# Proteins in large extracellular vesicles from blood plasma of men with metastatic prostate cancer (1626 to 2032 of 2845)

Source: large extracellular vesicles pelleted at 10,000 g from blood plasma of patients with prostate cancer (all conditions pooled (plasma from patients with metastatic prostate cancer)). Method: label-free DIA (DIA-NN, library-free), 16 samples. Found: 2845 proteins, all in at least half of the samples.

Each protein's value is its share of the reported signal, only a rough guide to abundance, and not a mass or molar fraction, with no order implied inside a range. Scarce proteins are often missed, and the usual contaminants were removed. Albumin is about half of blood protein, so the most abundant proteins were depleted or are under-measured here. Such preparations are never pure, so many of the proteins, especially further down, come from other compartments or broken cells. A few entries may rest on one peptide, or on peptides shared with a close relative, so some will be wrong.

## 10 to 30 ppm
Gene	Protein name	Known location
ABAT	4-aminobutyrate aminotransferase, mitochondrial	mitochondrion
ABCD1	ATP-binding cassette sub-family D member 1	peroxisome and mitochondrion
ABHD13	Protein ABHD13	membrane
ABLIM3	Actin-binding LIM protein 3	cytoplasm
ABRACL	Costars family protein ABRACL	
ACKR1	Atypical chemokine receptor 1	early endosome and recycling endosome
ACP1	Low molecular weight phosphotyrosine protein phosphatase	cytoplasm
ACSF2	Medium-chain acyl-CoA ligase ACSF2, mitochondrial	mitochondrion
ACTN2	Alpha-actinin-2	cytoplasm and myofibril
ADD3	Gamma-adducin	cytoplasm and cytoskeleton
ADRA2A	Alpha-2A adrenergic receptor	cell membrane
ADRM1	Proteasomal ubiquitin receptor ADRM1	cytoplasm and nucleus
AGRN	Agrin	secreted and extracellular space
AHCY	Adenosylhomocysteinase	cytoplasm and melanosome
ALDH1A1	Aldehyde dehydrogenase 1A1	cytoplasm and cytosol
ANG	Angiogenin	secreted and nucleus
AP1S1	AP-1 complex subunit sigma-1A	Golgi and cytoplasmic vesicle membrane
AP3M1	AP-3 complex subunit mu-1	Golgi and cytoplasmic vesicle membrane
APLP2	Amyloid beta precursor like protein 2	cell membrane and nucleus
APOL1	Apolipoprotein L1	secreted
APPL2	DCC-interacting protein 13-beta	early endosome membrane and nucleus
AQP1	Aquaporin-1	cell membrane
ARF5	ADP-ribosylation factor 5	Golgi and cytoplasm
ARF6	ADP-ribosylation factor 6	cytoplasm and cytosol
ARHGEF12	Rho guanine nucleotide exchange factor 12	cytoplasm and membrane
ARL1	ADP-ribosylation factor-like protein 1	Golgi and membrane
ARL15	ADP-ribosylation factor-like protein 15	
ARL2	ADP-ribosylation factor-like protein 2	mitochondrion and cytoplasm
ARMC1	Armadillo repeat-containing protein 1	cytoplasm and mitochondrion
ATP11C/ATP11B	Phospholipid-transporting ATPase IG	cell membrane and endoplasmic reticulum
ATP2B4	Plasma membrane calcium-transporting ATPase 4	cell membrane and cell projection
ATP6AP2	Renin receptor	endoplasmic reticulum and lysosome
ATP9B	Probable phospholipid-transporting ATPase IIB	Golgi
AUH	Methylglutaconyl-CoA hydratase, mitochondrial	mitochondrion
B4GALT5	Beta-1,4-galactosyltransferase 5	Golgi
BAK1	Bcl-2 homologous antagonist/killer	mitochondrion
BCAM	Basal cell adhesion molecule	cell membrane
BCL2L1	Bcl-2-like protein 1	mitochondrion and cytoplasmic vesicle
BCS1L	Mitochondrial chaperone BCS1	mitochondrion
BDNF	Neurotrophic factor BDNF precursor form	secreted
BICD2	Protein bicaudal D homolog 2	Golgi and cytoplasm
BLVRA	Biliverdin reductase A	cytoplasm and cytosol
BPNT2	Golgi-resident adenosine 3',5'-bisphosphate 3'-phosphatase	Golgi
BSCL2	Seipin	endoplasmic reticulum and lipid droplet
BTN3A1	Butyrophilin subfamily 3 member A1	cell membrane
BTN3A2	Butyrophilin subfamily 3 member A2	cell membrane
C1GALT1	Glycoprotein-N-acetylgalactosamine 3-beta-galactosyltransferase 1	membrane
C2	Complement C2	secreted and cell surface
C2orf88	Small membrane A-kinase anchor protein	cell membrane
CACYBP	Calcyclin-binding protein	nucleus and cytoplasm
CALM1/CALM2/CALM3	Calmodulin-1	cytoplasm and cytoskeleton
CAMLG	Guided entry of tail-anchored proteins factor CAMLG	endoplasmic reticulum
CAMP	Cathelicidin antimicrobial peptide	secreted and vesicle
CARS1	Cysteine--tRNA ligase, cytoplasmic	cytoplasm
CASP3	Caspase-3	cytoplasm
CASP6	Caspase-6	cytoplasm and nucleus
CBR4	3-oxoacyl-[acyl-carrier-protein] reductase	mitochondrion
CCDC90B	Coiled-coil domain-containing protein 90B, mitochondrial	mitochondrion
CCNY	Cyclin-Y	cell membrane and nucleus
CD274	Programmed cell death 1 ligand 1	cell membrane and early endosome membrane
CD44	CD44 antigen	cell membrane and cell projection
CDC37	Hsp90 co-chaperone Cdc37	cytoplasm
CHMP2A	Charged multivesicular body protein 2a	late endosome membrane and nucleus
CHMP5	Charged multivesicular body protein 5	cytoplasm and cytosol
CHST12	Carbohydrate sulfotransferase 12	Golgi
CISD1	CDGSH iron-sulfur domain-containing protein 1	mitochondrion
CLCN7	H(+)/Cl(-) exchange transporter 7	lysosome
CLDN3	Claudin-3	cell junction and tight junction
CLIC4	Chloride intracellular channel protein 4	cytoplasm and cytoskeleton
CLN8	Protein CLN8	endoplasmic reticulum
CLPTM1L	Lipid scramblase CLPTM1L	endoplasmic reticulum
CNPY3	Protein canopy homolog 3	endoplasmic reticulum
COA3	Cytochrome c oxidase assembly factor 3 homolog, mitochondrial	mitochondrion
COPG1	Coatomer subunit gamma-1	cytoplasm and Golgi
COPG2/COPG1	Coatomer subunit gamma-2	cytoplasm and cytosol
COPS3	COP9 signalosome complex subunit 3	cytoplasm and nucleus
COPS4	COP9 signalosome complex subunit 4	cytoplasm and nucleus
COPS6	COP9 signalosome complex subunit 6	nucleus and cytoplasm
COX7C	Cytochrome c oxidase subunit 7C, mitochondrial	mitochondrion
CPB2	Carboxypeptidase B2	secreted
CPNE1	Copine-1	nucleus and cytoplasm
CPNE2	Copine-2	cytoplasm and nucleus
CPOX	Oxygen-dependent coproporphyrinogen-III oxidase, mitochondrial	mitochondrion
CPVL	Probable serine carboxypeptidase CPVL	
CRLF3	Cytokine receptor-like factor 3	cytoplasm
CSNK1G2/CSNK1G1	Casein kinase I isoform gamma-2	cytoplasm and cell cortex
CSNK2A1/CSNK2A3	Casein kinase II subunit alpha	nucleus
CTDSP1	Carboxy-terminal domain RNA polymerase II polypeptide A small phosphatase 1	nucleus
CTNNA1	Catenin alpha-1	cytoplasm and cytoskeleton
CYBRD1	Plasma membrane ascorbate-dependent reductase CYBRD1	cell membrane and apical cell membrane
DDB1	DNA damage-binding protein 1	cytoplasm and nucleus
DDI2	Protein DDI1 homolog 2	cytoplasm and cytosol
DDRGK1	DDRGK domain-containing protein 1	endoplasmic reticulum
DDX6	Probable ATP-dependent RNA helicase DDX6	cytoplasm and p-body
DENND4A	C-myc promoter-binding protein	nucleus
DGKG	Diacylglycerol kinase gamma	membrane and cytoplasm
DHODH	Dihydroorotate dehydrogenase (quinone), mitochondrial	mitochondrion
DIABLO	Diablo IAP-binding mitochondrial protein	mitochondrion and cytoplasm
DNAJA1	DnaJ homolog subfamily A member 1	membrane and cytoplasm
DNAJC10	DnaJ homolog subfamily C member 10	endoplasmic reticulum
DNAJC13	DnaJ homolog subfamily C member 13	early endosome and early endosome membrane
DNAJC16	DnaJ homolog subfamily C member 16	endoplasmic reticulum
DNAJC19	Mitochondrial import inner membrane translocase subunit TIM14	mitochondrion
DOCK10	Dedicator of cytokinesis protein 10	nucleus and cytoplasm
DOCK11	Dedicator of cytokinesis protein 11	
ECI2	Enoyl-CoA delta isomerase 2	mitochondrion and peroxisome
EEA1	Early endosome antigen 1	cytoplasm and early endosome membrane
EHHADH	Peroxisomal bifunctional enzyme	peroxisome
EIF2S1	Eukaryotic translation initiation factor 2 subunit 1	cytoplasm and stress granule
EIF2S3	Eukaryotic translation initiation factor 2 subunit 3	cytoplasm and cytosol
EIF3B	Eukaryotic translation initiation factor 3 subunit B	cytoplasm and stress granule
EIF4G3	Eukaryotic translation initiation factor 4 gamma 3	
ELAVL1	ELAV-like protein 1	cytoplasm and nucleus
ELOVL1	Very long chain fatty acid elongase 1	endoplasmic reticulum
ENG	Endoglin	cell membrane
ERLEC1	Endoplasmic reticulum lectin 1	endoplasmic reticulum
ETF1	Eukaryotic peptide chain release factor subunit 1	cytoplasm
EXOC2	Exocyst complex component 2	midbody and midbody ring
EXOC3L4	Exocyst complex component 3-like protein 4	
F13B	Coagulation factor XIII B chain	secreted
FAH	Fumarylacetoacetase	
FAHD1	Oxaloacetate tautomerase FAHD1, mitochondrial	mitochondrion and cytoplasm
FAHD2B/FAHD2A	Oxaloacetate tautomerase FAHD2B, mitochondrial	mitochondrion
FBXL20	F-box/LRR-repeat protein 20	cytoplasm
FDPS	Farnesyl pyrophosphate synthase	cytoplasm
FLNC	Filamin-C	cytoplasm and membrane
FMO5	Flavin-containing monooxygenase 5	microsome membrane and endoplasmic reticulum
FRMD4B	FERM domain-containing protein 4B	cytoplasm and cytoskeleton
FUNDC2	FUN14 domain-containing protein 2	mitochondrion and nucleus
G6PC3	Glucose-6-phosphatase 3	endoplasmic reticulum
GALK1	Galactokinase	
GDAP1	Ganglioside-induced differentiation-associated protein 1	mitochondrion and cytoplasm
GET4	Golgi to ER traffic protein 4 homolog	cytoplasm and cytosol
GFM1	Elongation factor G, mitochondrial	mitochondrion
GLA	Alpha-galactosidase A	lysosome
GLCE	D-glucuronyl C5-epimerase	Golgi
GMPPA	Mannose-1-phosphate guanylyltransferase regulatory subunit alpha	cytoplasm
GMPPB	Mannose-1-phosphate guanylyltransferase catalytic subunit beta	cytoplasm
GMPR2	GMP reductase 2	
GOLGB1	Golgin subfamily B member 1	Golgi
GORASP2	Golgi reassembly-stacking protein 2	Golgi and endoplasmic reticulum
GOSR2	Golgi SNAP receptor complex member 2	Golgi and endoplasmic reticulum
GPR107	Protein GPR107	cell membrane and Golgi
GPR108	Protein GPR108	Golgi
GPR89A/GPR89B	Golgi pH regulator A	Golgi
GRK6	G protein-coupled receptor kinase 6	membrane
GSPT1	Eukaryotic peptide chain release factor GTP-binding subunit ERF3A	
GSS	Glutathione synthetase	
GSTZ1	Maleylacetoacetate isomerase	cytoplasm
GUCY1A1	Guanylate cyclase soluble subunit alpha-1	cytoplasm
GUCY1B1	Guanylate cyclase soluble subunit beta-1	cytoplasm
HARS2	Histidine--tRNA ligase, mitochondrial	mitochondrion
HDHD2	Haloacid dehalogenase-like hydrolase domain-containing protein 2	
HECTD4	Probable E3 ubiquitin-protein ligase HECTD4	membrane
HMOX2	Heme oxygenase 2	microsome membrane and endoplasmic reticulum
HSDL2	Hydroxysteroid dehydrogenase-like protein 2	peroxisome and mitochondrion
HSPA4L	Heat shock 70 kDa protein 4L	cytoplasm and nucleus
HUWE1	E3 ubiquitin-protein ligase HUWE1	cytoplasm and nucleus
IGF2BP2	Insulin-like growth factor 2 mRNA-binding protein 2	nucleus and cytoplasm
IGF2BP3/IGF2BP2	Insulin-like growth factor 2 mRNA-binding protein 3	nucleus and cytoplasm
IGFALS	Insulin-like growth factor-binding protein complex acid labile subunit	secreted and extracellular space
IGHV3-9/IGHV3-43D	Immunoglobulin heavy variable 3-9	secreted and cell membrane
IGKV1-17	Immunoglobulin kappa variable 1-17	secreted and cell membrane
IGKV2D-24/IGKV2-24	Probable non-functional immunoglobulin kappa variable 2D-24	secreted and cell membrane
IGLV3-16/IGLV3-10	Immunoglobulin lambda variable 3-16	secreted and cell membrane
IGLV4-69	Immunoglobulin lambda variable 4-69	secreted and cell membrane
IGLV8-61	Immunoglobulin lambda variable 8-61	secreted and cell membrane
IKBKB/CHUK	Inhibitor of nuclear factor kappa-B kinase subunit beta	cytoplasm and nucleus
IPO7	Importin-7	cytoplasm and nucleus
ITIH3	Inter-alpha-trypsin inhibitor heavy chain H3	secreted
JAK3	Tyrosine-protein kinase JAK3	endomembrane system and cytoplasm
KARS1	Lysine--tRNA ligase	cytoplasm and cytosol
KDSR	3-ketodihydrosphingosine reductase	endoplasmic reticulum
KIAA2013	Uncharacterized protein KIAA2013	membrane
KPNA1	Importin subunit alpha-5	cytoplasm and nucleus
LACTB	Serine beta-lactamase-like protein LACTB, mitochondrial	mitochondrion
LAMA4	Laminin subunit alpha-4	secreted and extracellular space
LAMC1	Laminin subunit gamma-1	secreted and extracellular space
LANCL1	Glutathione S-transferase LANCL1	cytoplasm and cell membrane
LARS2	Leucine--tRNA ligase, mitochondrial	mitochondrion
LAT2	Linker for activation of T-cells family member 2	cell membrane
LBR	Delta(14)-sterol reductase LBR	nucleus and endoplasmic reticulum
LCP1/PLS3	Plastin-2	cytoplasm and cytoskeleton
LCP2	Lymphocyte cytosolic protein 2	cytoplasm
LDHAL6B	L-lactate dehydrogenase A-like 6B	
LDLR	Low-density lipoprotein receptor	cell membrane and membrane
LDLRAP1	Low density lipoprotein receptor adapter protein 1	cytoplasm
LMAN2L	VIP36-like protein	endoplasmic reticulum and Golgi
LOXL3	Lysyl oxidase homolog 3	secreted and extracellular space
LPGAT1	Acyl-CoA:lysophosphatidylglycerol acyltransferase 1	endoplasmic reticulum
LRRC8A	Volume-regulated anion channel subunit LRRC8A	cell membrane and lysosome
LTF	Lactotransferrin	secreted and cytoplasmic granule
MAN2B1	Lysosomal alpha-mannosidase	lysosome
MAOA	Amine oxidase [flavin-containing] A	mitochondrion
MAP1A	Microtubule-associated protein 1A	cytoplasm and cytoskeleton
MAPRE1	Microtubule-associated protein RP/EB family member 1	cytoplasm and cytoskeleton
MARCHF2	E3 ubiquitin-protein ligase MARCHF2	endoplasmic reticulum and lysosome
MARCHF5	E3 ubiquitin-protein ligase MARCHF5	mitochondrion and endoplasmic reticulum
MCTP2	Multiple C2 and transmembrane domain-containing protein 2	membrane
MFGE8	Lactadherin	membrane and secreted
MFN1	Mitofusin-1	mitochondrion and cytoplasm
MGAT4B	Alpha-1,3-mannosyl-glycoprotein 4-beta-N-acetylglucosaminyltransferase B	Golgi
MICAL1	[F-actin]-monooxygenase MICAL1	cytoplasm and cytoskeleton
MICOS10	MICOS complex subunit MIC10	mitochondrion
MINDY1	Ubiquitin carboxyl-terminal hydrolase MINDY-1	
MPC1	Mitochondrial pyruvate carrier 1	mitochondrion
MPO	Myeloperoxidase	lysosome
MRPL1	Large ribosomal subunit protein uL1m	mitochondrion
MRPL15	Large ribosomal subunit protein uL15m	mitochondrion
MRPL19	Large ribosomal subunit protein bL19m	mitochondrion
MRPL2	Large ribosomal subunit protein uL2m	mitochondrion
MRPL41	Large ribosomal subunit protein mL41	mitochondrion
MRPL45	Large ribosomal subunit protein mL45	mitochondrion
MRPL47	Large ribosomal subunit protein uL29m	mitochondrion
MRPS11	Small ribosomal subunit protein uS11m	mitochondrion
MSRA	Mitochondrial peptide methionine sulfoxide reductase	mitochondrion and cytoplasm
MSRB2	Methionine-R-sulfoxide reductase B2, mitochondrial	mitochondrion
MT-CO1	Cytochrome c oxidase subunit 1	mitochondrion
MTPN	Myotrophin	cytoplasm and nucleus
MTSS1	Protein MTSS 1	cytoplasm and cytoskeleton
MYCBP2	E3 ubiquitin-protein ligase MYCBP2	nucleus and cell projection
MYO1G	Unconventional myosin-Ig	cell membrane and cell projection
NAGLU	Alpha-N-acetylglucosaminidase	lysosome
NAXE	NAD(P)H-hydrate epimerase	mitochondrion and secreted
NEK9	Serine/threonine-protein kinase Nek9	cytoplasm and nucleus
NHLRC2	NHL repeat-containing protein 2	cytoplasm and cytosol
NME4	Nucleoside diphosphate kinase, mitochondrial	mitochondrion
NPC2	NPC intracellular cholesterol transporter 2	secreted and endoplasmic reticulum
NPEPPS	Puromycin-sensitive aminopeptidase	cytoplasm and cytosol
NUCB2	Nucleobindin-2	Golgi and membrane
NUDT19	Acyl-coenzyme A diphosphatase NUDT19	peroxisome
OLFML2A	Olfactomedin-like protein 2A	secreted
OPA3	Optic atrophy 3 protein	mitochondrion
OSBP	Oxysterol-binding protein 1	cytoplasm and cytosol
OSTF1	Osteoclast-stimulating factor 1	cytoplasm
OXSM	3-oxoacyl-[acyl-carrier-protein] synthase, mitochondrial	mitochondrion
P0DOX5	Immunoglobulin gamma-1 heavy chain	secreted and cell membrane
P3H1	Prolyl 3-hydroxylase 1	endoplasmic reticulum and secreted
PABPC1	Polyadenylate-binding protein 1	cytoplasm and stress granule
PACC1	Proton-activated chloride channel	cell membrane
PACS1	Phosphofurin acidic cluster sorting protein 1	Golgi
PAFAH1B1	Platelet-activating factor acetylhydrolase IB subunit beta	cytoplasm and cytoskeleton
PAFAH1B2	Platelet-activating factor acetylhydrolase IB subunit alpha2	cytoplasm
PAOX	Peroxisomal N(1)-acetyl-spermine/spermidine oxidase	peroxisome and cytoplasm
PCBD1	Pterin-4-alpha-carbinolamine dehydratase	cytoplasm and nucleus
PDCD6IP	Programmed cell death 6-interacting protein	cytoplasm and cytosol
PDHX	Pyruvate dehydrogenase protein X component, mitochondrial	mitochondrion
PDZD8	PDZ domain-containing protein 8	endoplasmic reticulum
PEBP1	Phosphatidylethanolamine-binding protein 1	cytoplasm
PEX14	Peroxisomal membrane protein PEX14	peroxisome
PGLS	6-phosphogluconolactonase	cytoplasm
PGM2	Phosphopentomutase	cytoplasm and cytosol
PIEZO1	Piezo-type mechanosensitive ion channel component 1	endoplasmic reticulum and cell membrane
PIGB	GPI alpha-1,2-mannosyltransferase 3	endoplasmic reticulum
PIGN	GPI ethanolamine phosphate transferase 1	endoplasmic reticulum
PLBD2	Putative phospholipase B-like 2	lysosome
PLCG2	1-phosphatidylinositol 4,5-bisphosphate phosphodiesterase gamma-2	membrane raft
PLD3	5'-3' exonuclease PLD3	endoplasmic reticulum and lysosome
PLEKHO2	Pleckstrin homology domain-containing family O member 2	
PLSCR3	Phospholipid scramblase 3	mitochondrion and nucleus
POR	NADPH--cytochrome P450 reductase	endoplasmic reticulum
PPM1F	Protein phosphatase 1F	
PPM1L	Protein phosphatase 1L	membrane
PPP1R12A	Protein phosphatase 1 regulatory subunit 12A	cytoplasm and cytoskeleton
PPP1R3E	Protein phosphatase 1 regulatory subunit 3E	
PPP6C	Serine/threonine-protein phosphatase 6 catalytic subunit	mitochondrion and cytoplasm
PRKCQ	Protein kinase C theta type	cytoplasm and cell membrane
PRKG1	cGMP-dependent protein kinase 1	cytoplasm
PRMT5	Protein arginine N-methyltransferase 5	cytoplasm and nucleus
PRPSAP2	Phosphoribosyl pyrophosphate synthase-associated protein 2	
PSMB3	Proteasome subunit beta type-3	cytoplasm and nucleus
PSMB4	Proteasome subunit beta type-4	cytoplasm and nucleus
PSMB8	Proteasome subunit beta type-8	cytoplasm and nucleus
PSMC4	26S proteasome regulatory subunit 6B	cytoplasm and nucleus
PSMC6	26S proteasome regulatory subunit 10B	cytoplasm and nucleus
PSMD3	26S proteasome non-ATPase regulatory subunit 3	
PSMD4	26S proteasome non-ATPase regulatory subunit 4	
PSMD6	26S proteasome non-ATPase regulatory subunit 6	
PTBP1	Polypyrimidine tract-binding protein 1	nucleus
PTGES2	Prostaglandin E synthase 2	Golgi and cytoplasm
PTP4A2	Protein tyrosine phosphatase type IVA 2	cell membrane and early endosome
QDPR	Dihydropteridine reductase	
RAB20	Ras-related protein Rab-20	Golgi and cytoplasmic vesicle
RAB34	Ras-related protein Rab-34	cytoplasm and Golgi
RAB3A	Ras-related protein Rab-3A	cytoplasm and cytosol
RAB3GAP2	Rab3 GTPase-activating protein non-catalytic subunit	cytoplasm and endoplasmic reticulum
RABAC1	Prenylated Rab acceptor protein 1	cell membrane and cytoplasm
RANBP6	Ran-binding protein 6	cytoplasm and nucleus
RAP2C	Ras-related protein Rap-2c	cytoplasm and recycling endosome membrane
RARS1	Arginine--tRNA ligase, cytoplasmic	cytoplasm and cytosol
RASA1	Ras GTPase-activating protein 1	cytoplasm
RECK	Reversion-inducing cysteine-rich protein with Kazal motifs	cell membrane
RHEB	GTP-binding protein Rheb	endomembrane system and lysosome
RHOT1	Mitochondrial Rho GTPase 1	mitochondrion
RIMOC1	RAB7A-interacting MON1-CCZ1 complex subunit 1	cytoplasm and cytosol
RPL14	Large ribosomal subunit protein eL14	cytoplasm
RPS13	Small ribosomal subunit protein uS15	cytoplasm and nucleus
RPS18	Small ribosomal subunit protein uS13	cytoplasm
RRBP1	Ribosome-binding protein 1	endoplasmic reticulum
RUSF1	RUS family member 1	membrane
S100A8	Protein S100-A8	secreted and cytoplasm
SAA1/SAA2	Serum amyloid A-1 protein	secreted
SAV1	Protein salvador homolog 1	nucleus and cytoplasm
SCAMP1	Secretory carrier-associated membrane protein 1	Golgi and recycling endosome membrane
SCARB2	Lysosome membrane protein 2	lysosome
SCFD2	Sec1 family domain-containing protein 2	
SCPEP1	Retinoid-inducible serine carboxypeptidase	secreted
SDHC	Succinate dehydrogenase cytochrome b560 subunit, mitochondrial	mitochondrion
SEC23A	Protein transport protein Sec23A	cytoplasmic vesicle and copii-coated vesicle membrane
SEC61G	Protein transport protein Sec61 subunit gamma	endoplasmic reticulum
SEC63	Translocation protein SEC63 homolog	endoplasmic reticulum
SELENBP1	Methanethiol oxidase	nucleus and cytoplasm
SEPTIN9	Septin-9	cytoplasm and cytoskeleton
SERPINA4	Kallistatin	secreted
SERPINA6	Corticosteroid-binding globulin	secreted
SFT2D1	Vesicle transport protein SFT2A	membrane
SFT2D2	Vesicle transport protein SFT2B	membrane
SH3BGRL	Adapter SH3BGRL	cytoplasm and cytosol
SH3GL1	Endophilin-A2	cytoplasm and early endosome membrane
SIDT1	SID1 transmembrane family member 1	membrane
SIGIRR	Single Ig IL-1-related receptor	membrane
SLA2	Src-like-adapter 2	cytoplasm and cell membrane
SLC25A10	Mitochondrial dicarboxylate carrier	mitochondrion
SLC25A35	Solute carrier family 25 member 35	mitochondrion
SLC25A40	Mitochondrial glutathione transporter SLC25A40	mitochondrion
SLC27A2	Long-chain fatty acid transport protein 2	endoplasmic reticulum and peroxisome
SLC29A1	Equilibrative nucleoside transporter 1	basolateral cell membrane and apical cell membrane
SLC30A9	Proton-coupled zinc antiporter SLC30A9, mitochondrial	mitochondrion and nucleus
SLC35B2	Adenosine 3'-phospho 5'-phosphosulfate transporter 1	Golgi
SLC35B4	Nucleotide sugar transporter SLC35B4	endoplasmic reticulum
SMDT1	Essential MCU regulator, mitochondrial	mitochondrion
SMIM11	Small integral membrane protein 11	membrane
SMIM5	Small integral membrane protein 5	membrane
SNX17	Sorting nexin-17	cytoplasm and early endosome
SPECC1	Cytospin-B	nucleus and membrane
SQSTM1	Sequestosome-1	cytoplasmic vesicle and autophagosome
SRI	Sorcin	cytoplasm and sarcoplasmic reticulum membrane
SRPRA	Signal recognition particle receptor subunit alpha	endoplasmic reticulum
STAT5B	Signal transducer and activator of transcription 5B	cytoplasm and nucleus
STK38	Serine/threonine-protein kinase 38	nucleus and cytoplasm
STON2	Stonin-2	cytoplasm and membrane
STRAP	Serine-threonine kinase receptor-associated protein	cytoplasm and nucleus
STRIP1/STRIP2	Striatin-interacting protein 1	cytoplasm
STUM	Protein stum homolog	membrane
STX16	Syntaxin-16	Golgi and cytoplasm
STXBP1	Syntaxin-binding protein 1	cytoplasm and cytosol
SULT1A3/SULT1A4	Sulfotransferase 1A3	cytoplasm
SUMO3/SUMO2/SUMO4	Small ubiquitin-related modifier 3	cytoplasm and nucleus
SYNCRIP	Heterogeneous nuclear ribonucleoprotein Q	cytoplasm and microsome
TACC1	Transforming acidic coiled-coil-containing protein 1	cytoplasm and nucleus
TANGO2	Transport and Golgi organization protein 2 homolog	cytoplasm and mitochondrion
TBCA	Tubulin-specific chaperone A	cytoplasm and cytoskeleton
TBL2	Transducin beta-like protein 2	
TBRG4	FAST kinase domain-containing protein 4	mitochondrion
TGOLN2	Trans-Golgi network integral membrane protein 2	cell membrane and Golgi
TIMM13	Mitochondrial import inner membrane translocase subunit Tim13	mitochondrion
TIMM22	Mitochondrial import inner membrane translocase subunit Tim22	mitochondrion
TMED3	Transmembrane emp24 domain-containing protein 3	endoplasmic reticulum and Golgi
TMED8	Protein TMED8	
TMEM104	Transmembrane protein 104	membrane
TMEM205	Transmembrane protein 205	membrane
TMEM68	DGAT1/2-independent enzyme synthesizing storage lipids	endoplasmic reticulum
TOMM40L	Mitochondrial import receptor subunit TOM40B	mitochondrion
TOR2A	Torsin-2A	endoplasmic reticulum
TRABD	TraB domain-containing protein	
TRAPPC2L	Trafficking protein particle complex subunit 2-like protein	cytoplasm and perinuclear region
TRAPPC4	Trafficking protein particle complex subunit 4	postsynaptic cell membrane and Golgi
TRAPPC6B	Trafficking protein particle complex subunit 6B	Golgi and endoplasmic reticulum
TRIM10	Tripartite motif-containing protein 10	cytoplasm
TRPM4	Transient receptor potential cation channel subfamily M member 4	cell membrane and endoplasmic reticulum
TSC22D4	TSC22 domain family protein 4	nucleus and cytoplasm
TSFM	Elongation factor Ts, mitochondrial	mitochondrion
TSPAN13/TSPAN31	Tetraspanin-13	membrane
TSPAN18	Tetraspanin-18	membrane
TSPAN4	Tetraspanin-4	cell membrane
TTC1	Tetratricopeptide repeat protein 1	
TUBG1/TUBG2	Tubulin gamma-1 chain	cytoplasm and cytoskeleton
TXNRD2	Thioredoxin reductase 2, mitochondrial	mitochondrion
UBAC2	Ubiquitin-associated domain-containing protein 2	endoplasmic reticulum
UBE2N	Ubiquitin-conjugating enzyme E2 N	nucleus and cytoplasm
UFD1	Ubiquitin recognition factor in ER-associated degradation protein 1	nucleus and cytoplasm
UFL1	E3 UFM1-protein ligase 1	endoplasmic reticulum and cytoplasm
UQCRH	Cytochrome b-c1 complex subunit 6, mitochondrial	mitochondrion
UROD	Uroporphyrinogen decarboxylase	cytoplasm and cytosol
USE1	Vesicle transport protein USE1	endoplasmic reticulum
USO1	General vesicular transport factor p115	cytoplasm and cytosol
USP7	Ubiquitin carboxyl-terminal hydrolase 7	nucleus and cytoplasm
VAV1	Proto-oncogene vav	
VEGFC	Vascular endothelial growth factor C	secreted
VEZT	Vezatin	cell membrane and cell projection
VIM	Vimentin	cytoplasm and cytoskeleton
VPS16	Vacuolar protein sorting-associated protein 16 homolog	late endosome membrane and lysosome
VPS25	Vacuolar protein-sorting-associated protein 25	cytoplasm and endosome membrane
VPS26B	Vacuolar protein sorting-associated protein 26B	cytoplasm and membrane
VPS41	Vacuolar protein sorting-associated protein 41 homolog	endosome membrane and late endosome membrane
VWA5A	von Willebrand factor A domain-containing protein 5A	
WARS1	Tryptophan--tRNA ligase, cytoplasmic	cytoplasm
WARS2	Tryptophan--tRNA ligase, mitochondrial	mitochondrion
WDFY1	WD repeat and FYVE domain-containing protein 1	early endosome
WDR11	WD repeat-containing protein 11	cytoplasm and cytoskeleton
XPNPEP1	Xaa-Pro aminopeptidase 1	cytoplasm and cytosol
XPO1	Exportin-1	cytoplasm and nucleus
YARS1	Tyrosine--tRNA ligase, cytoplasmic	cytoplasm and nucleus
YIPF6	Protein YIPF6	Golgi
ZC3HAV1L	Zinc finger CCCH-type antiviral protein 1-like	
ZDHHC20	Palmitoyltransferase ZDHHC20	Golgi and cell membrane
ZNF185	Zinc finger protein 185	cytoplasm and cytoskeleton